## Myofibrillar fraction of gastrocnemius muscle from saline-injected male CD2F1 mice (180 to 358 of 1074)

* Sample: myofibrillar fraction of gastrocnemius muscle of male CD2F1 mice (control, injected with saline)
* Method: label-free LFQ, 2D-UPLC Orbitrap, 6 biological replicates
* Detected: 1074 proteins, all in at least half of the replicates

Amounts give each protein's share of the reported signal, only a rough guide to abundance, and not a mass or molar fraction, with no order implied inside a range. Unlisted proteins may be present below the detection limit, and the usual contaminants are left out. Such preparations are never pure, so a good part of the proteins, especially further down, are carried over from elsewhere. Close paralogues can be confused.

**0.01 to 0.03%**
gene,protein
Acadm,"Medium-chain specific acyl-CoA dehydrogenase, mitochondrial"
Aifm1,"Apoptosis-inducing factor 1, mitochondrial"
Aldh2,"Aldehyde dehydrogenase, mitochondrial"
Anxa2,Annexin A2
Apoa1,Apolipoprotein A-I
Atp2a2,Sarcoplasmic/endoplasmic reticulum calcium ATPase 2
Atp5me,"ATP synthase F(0) complex subunit e, mitochondrial"
Atp5mf,"ATP synthase F(0) complex subunit f, mitochondrial"
Atp5mg,"ATP synthase F(0) complex subunit g, mitochondrial"
Atp5mk,"ATP synthase F(0) complex subunit k, mitochondrial"
Cacna1s,Voltage-dependent L-type calcium channel subunit alpha-1S
Cacnb1,Voltage-dependent L-type calcium channel subunit beta-1
Camk2a,Calcium/calmodulin-dependent protein kinase type II subunit alpha
Camk2g,Calcium/calmodulin-dependent protein kinase type II subunit gamma
Cand2,Cullin-associated NEDD8-dissociated protein 2
Casq2,Calsequestrin-2
Cavin1,Caveolae-associated protein 1
Cisd1,CDGSH iron-sulfur domain-containing protein 1
Cltc,Clathrin heavy chain 1
Cmya5,Cardiomyopathy-associated protein 5
Col1a2,Collagen alpha-2(I) chain
Coq8a,"Atypical kinase COQ8A, mitochondrial"
Cox7a2,"Cytochrome c oxidase subunit 7A2, mitochondrial"
Decr1,"2,4-dienoyl-CoA reductase [(3E)-enoyl-CoA-producing], mitochondrial"
Dync1h1,Cytoplasmic dynein 1 heavy chain 1
Ehd2,EH domain-containing protein 2
Eif4a2,Eukaryotic initiation factor 4A-II
Eif5a/Eif5a2,Eukaryotic translation initiation factor 5A-1
Etfa,"Electron transfer flavoprotein subunit alpha, mitochondrial"
Etfb,Electron transfer flavoprotein subunit beta
Etfdh,"Electron transfer flavoprotein-ubiquinone oxidoreductase, mitochondrial"
Fbn1,Fibrillin-1
Fh,"Fumarate hydratase, mitochondrial"
Fhl3,Four and a half LIM domains protein 3
Fkbp3,Peptidyl-prolyl cis-trans isomerase FKBP3
Gys1,"Glycogen [starch] synthase, muscle"
H1-4,Histone H1.4
Hadh,"Hydroxyacyl-coenzyme A dehydrogenase, mitochondrial"
Hbb-b2,Hemoglobin subunit beta-2
Hhatl,Protein-cysteine N-palmitoyltransferase HHAT-like protein
Hspa5,Endoplasmic reticulum chaperone BiP
Hspa9,"Stress-70 protein, mitochondrial"
Hspd1,"60 kDa heat shock protein, mitochondrial"
Hspg2,Basement membrane-specific heparan sulfate proteoglycan core protein
Idh2,"Isocitrate dehydrogenase [NADP], mitochondrial"
Lama2,Laminin subunit alpha-2
Lamc1,Laminin subunit gamma-1
Myh9,Myosin-9
Mylk2,"Myosin light chain kinase 2, skeletal/cardiac muscle"
Myoz2,Myozenin-2
Ndrg2,Protein NDRG2
Ndufa12,NADH dehydrogenase [ubiquinone] 1 alpha subcomplex subunit 12
Ndufa13,NADH dehydrogenase [ubiquinone] 1 alpha subcomplex subunit 13
Ndufa2,NADH dehydrogenase [ubiquinone] 1 alpha subcomplex subunit 2
Ndufa6,NADH dehydrogenase [ubiquinone] 1 alpha subcomplex subunit 6
Ndufb8,"NADH dehydrogenase [ubiquinone] 1 beta subcomplex subunit 8, mitochondrial"
Ndufb9,NADH dehydrogenase [ubiquinone] 1 beta subcomplex subunit 9
Ndufs4,"NADH dehydrogenase [ubiquinone] iron-sulfur protein 4, mitochondrial"
Ndufs5,NADH dehydrogenase [ubiquinone] iron-sulfur protein 5
Ndufs6,"NADH dehydrogenase [ubiquinone] iron-sulfur protein 6, mitochondrial"
Nid1,Nidogen-1
Nit2,Omega-amidase NIT2
Nnt,"NAD(P) transhydrogenase, mitochondrial"
Ogn,Mimecan
P4hb,Protein disulfide-isomerase
Pacsin3,Protein kinase C and casein kinase II substrate protein 3
Park7,Parkinson disease protein 7 homolog
Pebp1,Phosphatidylethanolamine-binding protein 1
Phb1,Prohibitin 1
Phb2,Prohibitin-2
Phka1,"Phosphorylase b kinase regulatory subunit alpha, skeletal muscle isoform"
Phkb,Phosphorylase b kinase regulatory subunit beta
Phkg1,"Phosphorylase b kinase gamma catalytic chain, skeletal muscle/heart isoform"
Ppia,Peptidyl-prolyl cis-trans isomerase A
Ppp2r1a,Serine/threonine-protein phosphatase 2A 65 kDa regulatory subunit A alpha isoform
Prdx1,Peroxiredoxin-1
Prdx2,Peroxiredoxin-2
Rplp2,Large ribosomal subunit protein P2
Rpsa,Small ribosomal subunit protein uS2
Rtn4,Reticulon-4
Sar1b,Small COPII coat GTPase SAR1B
Serpina1c/Serpina1a/Serpina1d,Alpha-1-antitrypsin 1-3
Serpina3k,Serine protease inhibitor A3K
Sh3bgr,SH3 domain-binding glutamic acid-rich protein
Speg,Striated muscle-specific serine/threonine-protein kinase
Sptan1,"Spectrin alpha chain, non-erythrocytic 1"
Sypl2,Synaptophysin-like protein 2
Tf,Serotransferrin
Timm13,Mitochondrial import inner membrane translocase subunit Tim13
Tmod1,Tropomodulin-1
Tnnc1,"Troponin C, slow skeletal and cardiac muscles"
Tpt1,Translationally-controlled tumor protein
Uba1,Ubiquitin-like modifier-activating enzyme 1
Uqcr10,Cytochrome b-c1 complex subunit 9
Vapb,Vesicle-associated membrane protein-associated protein B

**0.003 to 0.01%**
symbol,description
Actn4,Alpha-actinin-4
Akr1b1,Aldo-keto reductase family 1 member B1
Anxa11,Annexin A11
Aspn,Asporin
Atp1b2,Sodium/potassium-transporting ATPase subunit beta-2
Bag3,BAG family molecular chaperone regulator 3
Banf1,Barrier-to-autointegration factor
Capn1,Calpain-1 catalytic subunit
Cav1,Caveolin-1
Ccdc18,Coiled-coil domain-containing protein 18
Cd36,Platelet glycoprotein 4
Chchd3,MICOS complex subunit Mic19
Col12a1,Collagen alpha-1(XII) chain
Col6a2,Collagen alpha-2(VI) chain
Coq9,"Ubiquinone biosynthesis protein COQ9, mitochondrial"
Csrp3,Cysteine and glycine-rich protein 3
Ctsd,Cathepsin D
Dhrs7c,Dehydrogenase/reductase SDR family member 7C
Dnm1l,Dynamin-1-like protein
Dysf,Dysferlin
Echs1,"Enoyl-CoA hydratase, mitochondrial"
Eci1,"Enoyl-CoA delta isomerase 1, mitochondrial"
Eef1d,Elongation factor 1-delta
Eef1g,Elongation factor 1-gamma
Eprs1,Bifunctional glutamate/proline--tRNA ligase
Fabp4,"Fatty acid-binding protein, adipocyte"
Gatd3,"Glutamine amidotransferase-like class 1 domain-containing protein 3, mitochondrial"
Gdi2,Rab GDP dissociation inhibitor beta
Glud1,"Glutamate dehydrogenase 1, mitochondrial"
Got1,"Aspartate aminotransferase, cytoplasmic"
Gstm1,Glutathione S-transferase Mu 1
H3c2,Histone H3.2
Hnrnpa2b1,Heterogeneous nuclear ribonucleoproteins A2/B1
Jph1,Junctophilin-1
Jph2,Junctophilin-2
Jsrp1,Junctional sarcoplasmic reticulum protein 1
Kera,Keratocan
Kgd4,Alpha-ketoglutarate dehydrogenase component 4
Klhl40,Kelch-like protein 40
Kpnb1,Importin subunit beta-1
Ktn1,Kinectin
Lamb1,Laminin subunit beta-1
Lamb2,Laminin subunit beta-2
Lmnb1,Lamin-B1
Macrod1,ADP-ribose glycohydrolase MACROD1
Mbp,Myelin basic protein
Myh11,Myosin-11
Ndufa11,NADH dehydrogenase [ubiquinone] 1 alpha subcomplex subunit 11
Ndufa5,NADH dehydrogenase [ubiquinone] 1 alpha subcomplex subunit 5
Ndufb1,NADH dehydrogenase [ubiquinone] 1 beta subcomplex subunit 1
Ndufb5,"NADH dehydrogenase [ubiquinone] 1 beta subcomplex subunit 5, mitochondrial"
Ndufc2,NADH dehydrogenase [ubiquinone] 1 subunit C2
Ndufs7,"NADH dehydrogenase [ubiquinone] iron-sulfur protein 7, mitochondrial"
Nefl,Neurofilament light polypeptide
Nme2,Nucleoside diphosphate kinase B
Nrap,Nebulin-related-anchoring protein
Pbxip1,Pre-B-cell leukemia transcription factor-interacting protein 1
Pdlim1,PDZ and LIM domain protein 1
Ppp1cb,Serine/threonine-protein phosphatase PP1-beta catalytic subunit
Ppp1r3a,Protein phosphatase 1 regulatory subunit 3A
Prelp,Prolargin
Prr33,Proline-rich protein 33
Prx,Periaxin
Rack1,Small ribosomal subunit protein RACK1
Rpl4,Large ribosomal subunit protein uL4
Rplp0,Large ribosomal subunit protein uL10
Rps3,Small ribosomal subunit protein uS3
Rps3a,Small ribosomal subunit protein eS1
Samm50,Sorting and assembly machinery component 50 homolog
Serpinh1,Serpin H1
Slc25a13,"Electrogenic aspartate/glutamate antiporter SLC25A13, mitochondrial"
Snta1,Alpha-1-syntrophin
Sod2,"Superoxide dismutase [Mn], mitochondrial"
Sptbn1,"Spectrin beta chain, non-erythrocytic 1"
Suclg1,"Succinate--CoA ligase [ADP/GDP-forming] subunit alpha, mitochondrial"
Synpo,Synaptopodin
Tcap,Telethonin
Tmem38a,Trimeric intracellular cation channel type A
Tnni1,"Troponin I, slow skeletal muscle"
Ube2n,Ubiquitin-conjugating enzyme E2 N
Unc45b,Protein unc-45 homolog B
Uqcrq,Cytochrome b-c1 complex subunit 8
Vapa,Vesicle-associated membrane protein-associated protein A
Ywhaz,14-3-3 protein zeta/delta